## TCDM_06198 (Uncharacterized protein), Trypanosoma cruzi [V5DD63]

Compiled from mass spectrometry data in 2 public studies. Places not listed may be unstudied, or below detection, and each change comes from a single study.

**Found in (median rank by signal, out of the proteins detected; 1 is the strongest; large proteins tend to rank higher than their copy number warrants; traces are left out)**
cultured cells	no. 710 of 3400 (2 studies, 590 to 830)
cultured cells (Trypanosoma cruzi with Rattus norvegicus)	no. 940 of 3100 (1 study)

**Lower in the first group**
Trypanosoma cruzi Sylvio X10 metacyclic trypomastigotes purified from culture vs Trypanosoma cruzi Sylvio X10 epimastigotes from axenic culture | metacyclic trypomastigotes vs epimastigotes | 2.1-fold (n=4)